Title: Asna1 Arsenical pump-driving ATPase, Mus musculus

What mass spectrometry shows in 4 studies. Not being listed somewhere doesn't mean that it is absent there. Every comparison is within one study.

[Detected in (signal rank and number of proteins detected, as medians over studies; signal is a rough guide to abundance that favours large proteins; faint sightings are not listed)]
Hepa 1-6 cells  no. 1300 of 4500 (1 study)

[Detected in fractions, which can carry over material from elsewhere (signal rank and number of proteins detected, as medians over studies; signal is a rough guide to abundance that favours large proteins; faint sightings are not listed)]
pancreas, extracellular matrix-enriched fraction  no. 360 of 1200 (1 study)

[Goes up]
Ndufs4 knockout vs non-targeting control, in allograft tumors of mouse melanoma cells grown in C57BL/6 mice: 2.1-fold (n=4)

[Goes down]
midostaurin (100 nM, 24 h) vs untreated, in subcellular fractions of mouse Ba/F3 cells expressing FLT3-ITD in the juxtamembrane domain: 1.8-fold (n=3)